# PfFBXO1-TurboID proximity labelling in Plasmodium falciparum schizonts: biotin-treated vs untreated streptavidin pull-downs

PfFBXO1 is an F-box protein of the malaria parasite. F-box proteins usually act as substrate adaptors that bring target proteins to SCF-type ubiquitin ligase complexes. Here PfFBXO1 was fused to TurboID, a promiscuous biotin ligase that tags proteins lying close to the bait, and asexual schizonts were incubated with or without added biotin. Parasites were freed from host red cells with saponin, and biotinylated proteins were captured on streptavidin beads so that proteins near PfFBXO1 can be told apart from those that bind the beads nonspecifically.

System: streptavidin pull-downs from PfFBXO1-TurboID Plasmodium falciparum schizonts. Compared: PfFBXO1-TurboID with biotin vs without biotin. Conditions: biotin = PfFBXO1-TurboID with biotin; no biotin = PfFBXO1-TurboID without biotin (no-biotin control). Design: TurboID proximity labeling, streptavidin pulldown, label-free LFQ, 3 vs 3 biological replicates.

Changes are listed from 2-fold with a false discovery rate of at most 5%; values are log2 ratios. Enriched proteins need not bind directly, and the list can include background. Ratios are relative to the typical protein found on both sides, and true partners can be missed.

Of 259 proteins tested, 93 were enriched.

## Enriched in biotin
gene name	name	log2 fold change	same direction in
PFE0440w	ERYTHROCYTE MEMBRANE PROTEIN PFEMP3	+5.0	3/3
MyoA	Myosin-A	+4.2	3/3
ATP4	P-type sodium-transporting ATPase4	+4.2	3/3
PF10_0146	Uncharacterized protein	+3.8	3/3
PFL1125w	Phospholipid-transporting ATPase, putative	+3.7	3/3
PFA_0410w	Leucine-rich repeat protein	+3.7	3/3
PF08_0035	Uncharacterized protein	+3.6	3/3
PF14_0092	COPI associated protein	+3.4	3/3
PFF0295c	Uncharacterized protein	+3.4	3/3
PF08_0113	V-type proton ATPase subunit a, putative	+3.3	3/3
PFD0385w	Protein CINCH	+2.9	3/3
PFL2505c	Rhoptry neck protein 3	+2.8	3/3
CLAG9	Cytoadherence linked asexual protein 9	+2.8	3/3
PFA_0310c	Calcium-transporting ATPase	+2.6	3/3
PF3D7_1345600	Inner membrane complex protein	+2.4	3/3
PF3D7_1036900	Uncharacterized protein	+2.4	3/3
PF10_0177a	Serine/threonine-protein phosphatase	+2.4	3/3
PFE1285w	Inner membrane complex protein 1g, putative	+2.3	3/3
PF10_0189	PH domain-containing protein	+2.3	3/3
PF14_0277	Coatomer subunit beta, putative	+2.3	3/3
PFE0785c	Glideosome-associated protein 40, putative	+2.2	3/3
PFD1110w	Glideosome associated protein with multiple membrane spans 2	+2.1	3/3
PF11_0099	DnaJ homolog subfamily C member 16	+1.9	3/3
PFL1415w	Rhoptry protein	+1.8	3/3
PfMRP	Multidrug resistance-associated protein 1	+1.8	3/3

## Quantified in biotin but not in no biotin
symbol	name	replicates detected
MAL13P1.288	YOP1-like protein, putative	3/3
MAL8P1.206	Plasmodium RESA N-terminal domain-containing protein	3/3
MAL13P1.130	Glideosome associated protein with multiple membrane spans 1	3/3
ROPE	Repetitive organellar protein	3/3
PF14_0353	Uncharacterized protein	3/3
PF3D7_1327300	Uncharacterized protein	3/3
PF14_0714	Vacuole membrane protein 1, putative	3/3
MAL13P1.206	Phosphate transporter	3/3
PF3D7_1128900	Uncharacterized protein	3/3
PFL1155w	GTP cyclohydrolase 1	3/3
PFC0730w	Protein YOP1, putative	3/3
PF07_0066	RNA-binding protein, putative	3/3
PF3D7_0529400.2	Uncharacterized protein	3/3
PFC0441c	Eukaryotic translation initiation factor 3 subunit K	3/3
PFI0525w	Cytosolic Fe-S cluster assembly factor NBP35, putative	3/3
PFB0845w	Uncharacterized protein	3/3
PF11_0437	60S ribosomal protein L28	3/3
PFD0765w	RING zinc finger protein, putative	3/3
RAB5b	Ras-related protein Rab-5B	3/3
MAL13P1.209	60S ribosomal protein L18-2, putative	3/3
PFI0385c	Plasma membrane protein 1, putative	3/3
PF3D7_1328500	Alpha/beta-hydrolase, putative	3/3
PFI1015w	CRAL/TRIO domain-containing protein, putative	3/3
PFL2015w	Tetratricopeptide repeat protein, putative	3/3
PF13_0154	Uncharacterized protein	3/3
PFF0535c	Transcription elongation factor SPT5, putative	3/3
PFC0950c	Peptidase, putative	3/3
PFE0840c	AP2 domain transcription factor AP2-O2, putative	3/3
PFC0185w	Inner membrane complex protein 1e, putative	3/3
MCA3	Metacaspase-3	3/3
MAL8P1.63	DUF155 domain-containing protein	3/3
PF14_0601	Replication factor C subunit 3, putative	3/3
MAL13P1.102	Uncharacterized protein	3/3
PF10_0034	Uncharacterized protein	3/3
PF3D7_1025900	Uncharacterized protein	3/3
PF11_0333	Chloroquine resistance transporter	3/3
PF14_0301	Voltage-dependent anion-selective channel protein, putative	3/3
PF11_0392	Sox C-terminal domain-containing protein	3/3
PFC0315c	Spindle and kinetochore-associated protein 2	3/3
PF3D7_1368900	Arabinogalactan protein	3/3
PFF1065c	Uncharacterized protein	3/3
PF3D7_1339700	Uncharacterized protein	3/3
PFA_0160c	Nucleoside transporter 4	3/3
VIT	Vacuolar iron transporter	3/3
PFL1240c	VAC14 domain-containing protein, putative	3/3
g-tub	Tubulin gamma chain	3/3
Syn11	Syntaxin, Qa-SNARE family	3/3
m26-32-10	Malaria antigen	3/3
PFL1920c	hydroxyethylthiazole kinase	3/3
PF13_0293	Histone-lysine N-methyltransferase, putative	3/3
PfSec22	Protein transport protein SEC22	3/3
PF11_0354	Uncharacterized protein	3/3
PF3D7_1247700	Uncharacterized protein	3/3
ACT2	Actin-2	3/3
PfTSTK0	non-specific serine/threonine protein kinase	3/3
PF07_0101	NE-rich protein	3/3
MAL13P1.37	Tripartite motif protein, putative	3/3
PFD0685c	Structural maintenance of chromosomes protein 3 homolog	3/3
PFF0300w	Negative elongation factor E	3/3
PF11_0380	DnaJ protein, putative	3/3
PF13_0019	Sodium/hydrogen exchanger	3/3
PFL0445w	Protein phosphatase PPM11, putative	3/3
PF07_0064	Drug/metabolite transporter DMT1, putative	3/3
PF11_0168a	Serine esterase, putative	3/3
PFC0145c	CLP1 P-loop domain-containing protein, putative	3/3
PF11_0218	Rhoptry protein	3/3
PF14_0069	t-SNARE coiled-coil homology domain-containing protein	3/3
PF07_0111	Vacuolar protein sorting-associated protein 53, putative	3/3

Many of the enriched proteins belong to the inner membrane complex and the glideosome motor that sits on it, including IMC1g, IMC1e, another IMC protein (PF3D7_1345600), myosin A, GAP40 and the multi-spanning GAPM1 and GAPM2. Rhoptry neck protein 3 and exported proteins (PfEMP3, CLAG9) also rise, which points to labelling along the secretory route as well. Because the comparison is against an untreated control, it reflects enrichment by proximity labelling, not differences in how much of each protein the parasite contains.